## Mus musculus Nt5m 5'(3')-deoxyribonucleotidase, mitochondrial

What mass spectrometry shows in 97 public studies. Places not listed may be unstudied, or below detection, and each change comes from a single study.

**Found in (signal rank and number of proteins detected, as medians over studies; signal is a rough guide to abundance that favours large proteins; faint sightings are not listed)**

- midbrain | no. 1000 of 5100 (1 study)
- nucleus accumbens | no. 2200 of 5400 (1 study)
- lens fiber cells | no. 1400 of 2300 (1 study)
- astrocytes | no. 2600 of 6200 (1 study)
- cerebellum | no. 2700 of 6600 (5 studies, 1800 to 3000)
- hypothalamus | no. 2700 of 6300 (5 studies, 1400 to 3700)
- cortex | no. 2500 of 5400 (2 studies, 2300 to 2700)
- brain | no. 2700 of 6000 (22 studies, middle half 1800 to 3000)
- thalamus | no. 3400 of 8800 (1 study)
- prefrontal cortex | no. 2900 of 6300 (2 studies)
- hippocampal neurons | no. 3400 of 8000 (1 study)
- corpus callosum | no. 2800 of 5100 (2 studies, 2700 to 2900)
- hippocampus | no. 2900 of 5400 (22 studies, middle half 2400 to 3600)
- dentate gyrus | no. 2800 of 4700 (1 study)
- mini-oocytes | no. 3200 of 6000 (1 study)
- cultured hippocampal neurons | no. 2700 of 4400 (1 study)
- cerebral cortex | no. 3500 of 7000 (5 studies, 2100 to 4700)
- striatum | no. 3300 of 6100 (6 studies, 1300 to 4800)
- hippocampal CA pyramidal cell layer | no. 2600 of 3800 (1 study)
- cardiomyocytes | no. 3400 of 5800 (2 studies, 3300 to 3500)
- pancreatic islets | no. 4100 of 8400 (3 studies, 4000 to 4300)
- heart | no. 3100 of 4500 (5 studies, 2700 to 4000)
- brain endothelial cells | no. 4600 of 7200 (1 study)
- primary neurons | no. 5300 of 9200 (1 study)
- forebrain | no. 4900 of 7600 (1 study)
- cortical neurons | no. 5300 of 8600 (1 study)
- dorsal root ganglion | no. 5100 of 7900 (3 studies, 3300 to 5800)

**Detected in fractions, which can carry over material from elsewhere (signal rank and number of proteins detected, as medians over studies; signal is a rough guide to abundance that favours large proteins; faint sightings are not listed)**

- brain, mitochondria | no. 420 of 1900 (1 study)
- heart, mitochondria | no. 840 of 3000 (1 study)

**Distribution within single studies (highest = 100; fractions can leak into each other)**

- brain 100, heart 23
- dorsal spinal cord 100, dorsal root ganglion 35

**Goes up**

- 4 weeks vs 1 week of age — brain of C57BL/6J mice — 2.1× (n=9)
- 50 nM rapamycin (40 h) vs DMSO in Elp3 knockout cells — mouse EPP2 pancreatic cancer cells with doxycycline-induced Cas9 — 2× (n=5)
- zygotene vs leptotene spermatocytes — sorted male germ cells from mouse testis — quantified only in Zygotene (n=3)

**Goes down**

- wild-type C. rodentium-attached cells (6 dpi) vs uninfected — EpCAM+ colonic epithelial cells sorted from distal colon of C57BL/6 mice — 1.5× (n=3)
- CRM12 C. rodentium-attached cells (6 dpi) vs uninfected — EpCAM+ colonic epithelial cells sorted from distal colon of C57BL/6 mice — 1.5× (n=3)

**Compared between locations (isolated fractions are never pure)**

- isolated brain endothelial cells vs full brain tissue — Mus musculus — 5.5× lower (n=4)
- cerebellum vs frontal cortex — Mus musculus — 1.6× higher (n=8)
- dorsal spinal cord vs dorsal root ganglia — Mus musculus — 2.9× higher (n=6)